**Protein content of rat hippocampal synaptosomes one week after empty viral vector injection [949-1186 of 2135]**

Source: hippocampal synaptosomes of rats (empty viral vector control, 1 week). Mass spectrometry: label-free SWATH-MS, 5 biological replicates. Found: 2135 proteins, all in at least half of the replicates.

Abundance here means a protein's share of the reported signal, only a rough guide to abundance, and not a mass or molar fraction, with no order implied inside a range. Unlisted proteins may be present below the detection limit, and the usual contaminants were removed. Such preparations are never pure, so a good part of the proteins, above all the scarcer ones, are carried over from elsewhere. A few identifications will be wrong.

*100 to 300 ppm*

| gene | accession | protein name |
| --- | --- | --- |
| A0A096MJG7 | A0A096MJG7 |  |
| A0A0G2JTW1 | A0A0G2JTW1 |  |
| A0A0G2K8H0 | A0A0G2K8H0 |  |
| A0A0G2K8K0 | A0A0G2K8K0 |  |
| Abca8a | D3ZXD2 | ATP-binding cassette, subfamily A (ABC1), member 8a |
| Abcd3 | P16970 | ATP-binding cassette sub-family D member 3 |
| Abhd11 | D3ZXK4 | sn-1-specific diacylglycerol lipase ABHD11 |
| Acaa2 | G3V9U2 | Acetyl-CoA acyltransferase 2 |
| Acadl | P15650 | Long-chain specific acyl-CoA dehydrogenase, mitochondrial |
| Acadm | G3V796 | Medium-chain specific acyl-CoA dehydrogenase, mitochondrial |
| Acadvl | Q5M9H2 | Very long-chain specific acyl-CoA dehydrogenase, mitochondrial |
| Acot13 | D3ZA93 | Acyl-CoA thioesterase 13 |
| Actr3b | F1LY09 | Actin related protein 3B |
| Adam11 | D4A6U1 | ADAM metallopeptidase domain 11 |
| Adsl | D3ZW08 | Adenylosuccinate lyase |
| Agl | D4AEH9 | Glycogen debranching enzyme |
| Ahcyl1 | B5DFN2 | S-adenosylhomocysteine hydrolase-like protein 1 |
| Ahsa1 | B0BN63 | Activator of 90 kDa heat shock protein ATPase homolog 1 |
| Ak3 | Q6P2A5 | GTP:AMP phosphotransferase AK3, mitochondrial |
| Ak5 | M0R7U1 | Adenylate kinase isoenzyme 5 |
| Aldh3a2 | A0A0G2JY43 | Aldehyde dehydrogenase |
| Ap1m1 | Q32Q06 | AP-1 complex subunit mu-1 |
| Arf6 | P62332 | ADP-ribosylation factor 6 |
| Arhgef7 | A0A0G2QC21 | Rho guanine nucleotide exchange factor 7 |
| Armc10 | B1WBW4 | Armadillo repeat-containing protein 10 |
| B0BNJ4 | B0BNJ4 |  |
| Bcas1 | A0A0G2K079 | Brain enriched myelin associated protein 1 |
| Bckdhb | A0A0A0MXW1 | 2-oxoisovalerate dehydrogenase subunit beta, mitochondrial |
| Cadps | Q62717 | Calcium-dependent secretion activator 1 |
| Capn2 | Q07009 | Calpain-2 catalytic subunit |
| Cdipt | P70500 | CDP-diacylglycerol--inositol 3-phosphatidyltransferase |
| Celf2 | Z4YNP1 | CUGBP, Elav-like family member 2 |
| Cfl2 | M0RC65 | Cofilin 2 |
| Chid1 | Q7TP14 | Chitinase domain-containing protein 1 |
| Ckap4 | D3ZH41 | Cytoskeleton-associated protein 4 |
| Clu | G3V836 | Clusterin |
| Cmpk1 | A0A0G2JSJ2 | Cytidine/uridine monophosphate kinase 1 |
| Cmpk2 | D3ZC63 | UMP-CMP kinase 2, mitochondrial |
| Coasy | Q5XIA5 | Bifunctional coenzyme A synthase |
| Copb2 | O35142 | Coatomer subunit beta' |
| Cops4 | Q68FS2 | COP9 signalosome complex subunit 4 |
| Coro2b | F1LMV9 | Coronin |
| Cotl1 | B0BNA5 | Coactosin-like protein |
| Cplx2 | P84087 | Complexin-2 |
| Ctnna1 | Q5U302 | Catenin alpha-1 |
| Cul3 | A0A0G2JSP3 | Cullin-3 |
| Cul5 | A0A0H2UHG3 | Cullin-5 |
| D2hgdh | P84850 | D-2-hydroxyglutarate dehydrogenase, mitochondrial |
| D3Z981 | D3Z981 |  |
| Dars1 | P15178 | Aspartate--tRNA ligase, cytoplasmic |
| Ddah1 | O08557 | N(G),N(G)-dimethylarginine dimethylaminohydrolase 1 |
| Ddx6 | D3ZD73 | Probable ATP-dependent RNA helicase DDX6 |
| Dgkg | P49620 | Diacylglycerol kinase gamma |
| Dlgap1 | G3V849 | DLG associated protein 1 |
| Dlgap3 | G3V7T8 | DLG associated protein 3 |
| Dnm2 | A0A0A0MY49 | Dynamin-2 |
| Dpp3 | O55096 | Dipeptidyl peptidase 3 |
| Dstn | Q7M0E3 | Destrin |
| Eci2 | Q5XIC0 | Enoyl-CoA delta isomerase 2 |
| Elfn2 | D3ZH36 | Extracellular leucine-rich repeat and fibronectin type III domain containing 2 |
| Emc1 | D4A994 | ER membrane protein complex subunit 1 |
| Erc1 | A0A0G2JYT1 | ELKS/RAB6-interacting/CAST family member 1 |
| Exoc2 | F1LMB9 | Exocyst complex component 2 |
| Exoc8 | O54924 | Exocyst complex component 8 |
| F1LN59 | F1LN59 |  |
| F1LTW9 | F1LTW9 |  |
| F8WFK6 | F8WFK6 |  |
| Fabp5 | P55053 | Fatty acid-binding protein 5 |
| Faf2 | A0A0G2JTA0 | Fas associated factor family member 2 |
| Fah | P25093 | Fumarylacetoacetase |
| Farp1 | F1LYQ8 | FERM, ARHGEF and pleckstrin domain-containing protein 1 |
| Farsb | Q68FT7 | Phenylalanine--tRNA ligase beta subunit |
| Fdxr | P56522 | NADPH:adrenodoxin oxidoreductase, mitochondrial |
| Fech | D3ZBM3 | Ferrochelatase |
| Fkbp2 | D3ZZR9 | peptidylprolyl isomerase |
| G3V774 | G3V774 |  |
| Gabbr2 | O88871 | Gamma-aminobutyric acid type B receptor subunit 2 |
| Gba1 | B2RYC9 | Glucosylceramidase |
| Gfm1 | Q07803 | Elongation factor G, mitochondrial |
| Ggt7 | Q99MZ4 | Glutathione hydrolase 7 |
| Gnai3 | P08753 | Guanine nucleotide-binding protein G(i) subunit alpha-3 |
| Gnb5 | M0RAX4 | Guanine nucleotide-binding protein subunit beta-5 |
| Gps1 | A0A0G2JW80 | COP9 signalosome complex subunit 1 |
| Grb2 | P62994 | Growth factor receptor-bound protein 2 |
| Grin2a | Q00959 | Glutamate receptor ionotropic, NMDA 2A |
| Gstk1 | P24473 | Glutathione S-transferase kappa 1 |
| Gstp1 | P04906 | Glutathione S-transferase P |
| Hmox2 | P23711 | Heme oxygenase 2 |
| Hnrnpu | A0A0G2JZ52 | Heterogeneous nuclear ribonucleoprotein U |
| Hpcal1 | P62749 | Hippocalcin-like protein 1 |
| Ipo5 | D4A781 | Importin 5 |
| Itm2c | Q5PQL7 | Integral membrane protein 2C |
| LOC100362366 | D3ZFA8 | Small ribosomal subunit protein eS17 |
| Lrrc47 | F1LT49 | Leucine rich repeat containing 47 |
| Lrrc4b | P0CC10 | Leucine-rich repeat-containing protein 4B |
| Lrrc57 | Q5FVI3 | Leucine-rich repeat-containing protein 57 |
| Lrrc7 | F1M4K6 | Leucine-rich repeat-containing protein 7 |
| Lrrc8a | Q4V8I7 | Volume-regulated anion channel subunit LRRC8A |
| Lta4h | P30349 | Leukotriene A-4 hydrolase |
| Map1s | A0A0H2UHQ3 | Microtubule-associated protein 1S |
| Mapk3 | P21708 | Mitogen-activated protein kinase 3 |
| Mapre3 | Q5XIT1 | Microtubule-associated protein RP/EB family member 3 |
| Mark2 | A0A0G2K6X6 | non-specific serine/threonine protein kinase |
| Mars1 | D3Z941 | Methionine--tRNA ligase, cytoplasmic |
| Mblac2 | D4A249 | Acyl-coenzyme A thioesterase MBLAC2 |
| Me1 | A0A0G2K1S6 | Malic enzyme |
| Mink1 | F1LN69 | non-specific serine/threonine protein kinase |
| Mmut | D3ZKG1 | Methylmalonyl-CoA mutase, mitochondrial |
| Mthfd1 | G3V6S5 | C-1-tetrahydrofolate synthase, cytoplasmic |
| Myh14 | F1LNF0 | Myosin heavy chain 14 |
| Myl12a | A0A0G2JSW0 | Myosin light chain 12B |
| Nap1l1 | G3V6H9 | Nucleosome assembly protein 1-like 1 |
| Ncam1 | A0A0G2K0M8 | Neural cell adhesion molecule 1 |
| Ncln | A0A0H2UHD9 | BOS complex subunit NCLN |
| Ndufa2 | D3ZS58 | NADH dehydrogenase [ubiquinone] 1 alpha subcomplex subunit 2 |
| Necab2 | F1LQY6 | N-terminal EF-hand calcium-binding protein 2 |
| Nefh | F1LRZ7 | Neurofilament heavy chain |
| Nln | A0A0G2JVK4 | Neurolysin, mitochondrial |
| Nlrx1 | Q5FVQ8 | NLR family member X1 |
| Nme1 | Q05982 | Nucleoside diphosphate kinase A |
| Pacsin2 | Q9QY17 | Protein kinase C and casein kinase substrate in neurons 2 protein |
| Pdxk | O35331 | Pyridoxal kinase |
| Picalm | Q66WT9 | Phosphatidylinositol-binding clathrin assembly protein |
| Plgrkt | D4ACN8 | Plasminogen receptor (KT) |
| Plxnb1 | D3ZDX5 | Plexin-B1 |
| Ppme1 | Q4FZT2 | Protein phosphatase methylesterase 1 |
| Ppp1ca | P62138 | Serine/threonine-protein phosphatase PP1-alpha catalytic subunit |
| Ppp5c | P53042 | Serine/threonine-protein phosphatase 5 |
| Prkaca | A1L1M0 | cAMP-dependent protein kinase catalytic subunit alpha |
| Psma1 | P18420 | Proteasome subunit alpha type-1 |
| Psma5 | Q6P9V6 | Proteasome subunit alpha type |
| Psmc1 | P62193 | 26S proteasome regulatory subunit 4 |
| Psmc6 | G3V6W6 | 26S proteasome regulatory subunit 10B |
| Psmd11 | A0A0G2JWX1 | 26S proteasome non-ATPase regulatory subunit 11 |
| Psmd13 | B0BN93 | 26S proteasome non-ATPase regulatory subunit 13 |
| Psmd6 | Q6PCT9 | 26S proteasome non-ATPase regulatory subunit 6 |
| Q5RKJ7 | Q5RKJ7 |  |
| Q5U362 | Q5U362 |  |
| Q5VLR5 | Q5VLR5 |  |
| Q6P6U2 | Q6P6U2 |  |
| Q924M0 | Q924M0 |  |
| Rab27b | Q99P74 | Ras-related protein Rab-27B |
| Rab33a | D3ZCU8 | small monomeric GTPase |
| Reep5 | B2RZ37 | Receptor expression-enhancing protein 5 |
| Relch | D3ZJ01 | RAB11-binding protein RELCH |
| Rhoa | P61589 | Transforming protein RhoA |
| Rnpep | G3V6V1 | Aminopeptidase B |
| Rpl12 | P23358 | Large ribosomal subunit protein uL11 |
| Rpl13a | Q5RK10 | Large ribosomal subunit protein uL13 |
| Rpl28 | Q642E2 | Large ribosomal subunit protein eL28 |
| Rpl3 | P21531 | Large ribosomal subunit protein uL3 |
| Rpl36l3 | D3ZZ95 | 60S ribosomal protein L36 |
| Rpl38l1 | D4AD70 | Large ribosomal subunit protein eL38 |
| Rplp1 | P19944 | Large ribosomal subunit protein P1 |
| Rps24l7 | D4ACJ1 | 40S ribosomal protein S24 |
| Rps6 | P62755 | Small ribosomal subunit protein eS6 |
| Rras2 | Q5BJU0 | RAS related 2 |
| Rtraf | F7EMB2 | RNA transcription, translation and transport factor protein |
| Rundc3a | F1LRZ9 | RUN domain-containing protein 3A |
| Scamp1 | A0A0G2K1I6 | Secretory carrier-associated membrane protein |
| Serbp1 | Q6AXS5 | SERPINE1 mRNA-binding protein 1 |
| Serpine2 | G3V7Z4 | Serpin family E member 2 |
| Shank3 | Q9JLU4 | SH3 and multiple ankyrin repeat domains protein 3 |
| Shisa6 | D4A4M0 | Shisa family member 6 |
| Sirt5 | Q68FX9 | NAD-dependent protein deacylase sirtuin-5, mitochondrial |
| Slc38a3 | Q9JHZ9 | Sodium-coupled neutral amino acid transporter 3 |
| Snca | P37377 | Alpha-synuclein |
| Sparcl1 | G3V7X5 | SPARC-like protein 1 |
| Spata2L | D4A9H7 | Spermatogenesis associated 2-like |
| Src | Q9WUD9 | Proto-oncogene tyrosine-protein kinase Src |
| Ssr1 | Q4V7D1 | Translocon-associated protein subunit alpha |
| Tars2 | Q68FW7 | Threonine--tRNA ligase, mitochondrial |
| Tbc1d10b | D3ZSY8 | TBC1 domain family, member 10b |
| Tdrkh | G3V8T7 | Tudor and KH domain containing |
| Them4 | Q566R0 | Acyl-coenzyme A thioesterase THEM4 |
| Timm44 | G3V640 | Mitochondrial import inner membrane translocase subunit TIM44 |
| Tmem30a | A0A0G2JXG3 | Cell cycle control protein |
| Tmod2 | P70566 | Tropomodulin-2 |
| Tmx1 | Q52KJ9 | Thioredoxin-related transmembrane protein 1 |
| Tomm34 | Q3KRD5 | Mitochondrial import receptor subunit TOM34 |
| Tpp1 | Q642E6 | Tripeptidyl-peptidase 1 |
| Tprg1l | A8WCF8 | Tumor protein p63-regulated gene 1-like protein |
| Tsg101 | Q6IRE4 | Tumor susceptibility gene 101 protein |
| Ttc7b | A0A0G2JXJ6 | Tetratricopeptide repeat domain 7B |
| Twf2 | B0BMY7 | Twinfilin actin-binding protein 2 |
| Vps52 | O55166 | Vacuolar protein sorting-associated protein 52 homolog |
| Wars1 | F8WFH8 | Tryptophan--tRNA ligase, cytoplasmic |
| Washc1 | B2RYF7 | WASH complex subunit 1 |
| Wasl | O08816 | Actin nucleation-promoting factor WASL |
| Wdr47 | G3V9M3 | WD repeat domain 47 |
| Zwint | Q8VIL3 | Outer kinetochore KNL1 complex subunit ZWINT |

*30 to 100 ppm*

| gene | accession | protein name | usual location |
| --- | --- | --- | --- |
| A0A0G2K121 | A0A0G2K121 |  |  |
| Abhd16a | Q6MG55 | Phosphatidylserine lipase ABHD16A | membrane |
| Abi2 | F1LYA6 | Abl-interactor 2 |  |
| Acsl1 | P18163 | Long-chain-fatty-acid--CoA ligase 1 | mitochondrion and peroxisome |
| Arf5 | P84083 | ADP-ribosylation factor 5 | Golgi and cytoplasm |
| Arsb | P50430 | Arylsulfatase B | lysosome and cell surface |
| Cacybp | Q6AYK6 | Calcyclin-binding protein | nucleus and cytoplasm |
| Cpt2 | P18886 | Carnitine O-palmitoyltransferase 2, mitochondrial | mitochondrion |
| Ddah2 | Q6MG60 | Putative hydrolase DDAH2 | cytoplasm and mitochondrion |
| Eci1 | Q68G41 | Enoyl-CoA delta isomerase 1, mitochondrial |  |
| Eipr1 | F1LNX7 | EARP and GARP complex-interacting protein 1 |  |
| Elp1 | F1LP76 | Elongator complex protein 1 |  |
| Emb | O88775 | Embigin | cell membrane and synapse |
| F1LQ26 | F1LQ26 |  |  |
| Glrx3 | Q9JLZ1 | Glutaredoxin-3 | cytoplasm and cytosol |
| Gsr | F1LRE1 | glutathione-disulfide reductase |  |
| Hnrnpa2b1 | F1LNF1 | Heterogeneous nuclear ribonucleoproteins A2/B1 |  |
| Hp1bp3 | Q6P747 | Heterochromatin protein 1-binding protein 3 | nucleus and chromosome |
| Hspa1b | P0DMW1 | Heat shock 70 kDa protein 1B | cytoplasm and cytoskeleton |
| Igg-2a | P20760 | Ig gamma-2A chain C region |  |
| Itm2b | Q5XIE8 | Integral membrane protein 2B | Golgi and cell membrane |
| M6pr | Q6AY20 | Cation-dependent mannose-6-phosphate receptor | lysosome |
| Mpc2 | P38718 | Mitochondrial pyruvate carrier 2 | mitochondrion |
| Mpp3 | O88954 | MAGUK p55 subfamily member 3 | apical cell membrane and cell membrane |
| Mtfr1l | Q5XII9 | Mitochondrial fission regulator 1-like | mitochondrion |
| Mtmr1 | D3ZKK5 | phosphatidylinositol-3,5-bisphosphate 3-phosphatase |  |
| Nudc | Q63525 | Nuclear migration protein nudC | cytoplasm and cytoskeleton |
| Pabpc4 | G3V9N0 | Polyadenylate-binding protein |  |
| Pecr | A0A0G2JVG4 | Peroxisomal trans-2-enoyl-CoA reductase |  |
| Pex5l | F1LMT5 | PEX5-related protein |  |
| Pgrmc1 | P70580 | Membrane-associated progesterone receptor component 1 | microsome membrane and smooth endoplasmic reticulum membrane |
| Phactr1 | P62024 | Phosphatase and actin regulator 1 | cytoplasm and synapse |
| Pik3r4 | P0C0R5 | Phosphoinositide 3-kinase regulatory subunit 4 | late endosome and cytoplasmic vesicle |
| Pip4k2b | O88377 | Phosphatidylinositol 5-phosphate 4-kinase type-2 beta | endoplasmic reticulum and cell membrane |
| Pmpcb | Q03346 | Mitochondrial-processing peptidase subunit beta | mitochondrion |
| Ppp1cb | P62142 | Serine/threonine-protein phosphatase PP1-beta catalytic subunit | cytoplasm and nucleus |
| Praf2 | A0A0G2JTX2 | PRA1 family protein |  |
| Prkar1b | P81377 | cAMP-dependent protein kinase type I-beta regulatory subunit | cell membrane |
| Ptges3 | P83868 | Prostaglandin E synthase 3 | cytoplasm |
| Q3ZAU6 | Q3ZAU6 |  |  |
| Rab4b | P51146 | Ras-related protein Rab-4B | cell membrane and early endosome membrane |
| Rftn2 | D3ZII1 | Raftlin family member 2 |  |
| Shank1 | Q9WV48 | SH3 and multiple ankyrin repeat domains protein 1 | cytoplasm and synapse |
| Smpdl3b | Q4V7D9 | Acid sphingomyelinase-like phosphodiesterase |  |
| Tfam | Q91ZW1 | Transcription factor A, mitochondrial | mitochondrion and nucleus |
| Tmem33 | A0A0H2UHA6 | Transmembrane protein 33 |  |
| Txnl1 | A0A0G2K737 | Thioredoxin-like 1 |  |